Title: Renalase (PP_0742) in Pseudomonas putida

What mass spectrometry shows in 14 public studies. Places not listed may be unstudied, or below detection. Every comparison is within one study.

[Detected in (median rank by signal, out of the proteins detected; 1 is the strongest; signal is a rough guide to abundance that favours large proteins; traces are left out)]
cultured cells | no. 1000 of 2000 (13 studies, middle half 940 to 1100)

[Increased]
Pseudomonas putida KT2440 engineered strain 2595 | 24 h vs 8 h in deepwell plates | 1.9× (n=3)
Pseudomonas putida KT2440 engineered strain 2595 | 48 h vs 8 h in tubes | 1.9× (n=3)
Pseudomonas putida KT2440 isoprenol-producing CRISPRi strains | CRISPRi of PP_0813, PP_0815, PP_1317 vs control strain | 2.5× (n=3)
Pseudomonas putida KT2440 CRISPRi strains engineered for isoprenol production | CRISPRi PP_0814+PP_0815+PP_1506 vs control strain | 2.3× (n=3)

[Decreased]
engineered Pseudomonas putida KT2440 strain grown in M9 minimal medium | p-coumarate added to D-alanine and L-malate vs D-alanine and L-malate alone | 1.6× (n=3)
Pseudomonas putida KT2440 strain HGL0500 cultured in M9 glucose medium | isoprenol vs no isoprenol | 1.6× (n=3)
Pseudomonas putida KT2440 cells | 50 uM PQQ vs DMSO, start-phase culture | 1.5× (n=4)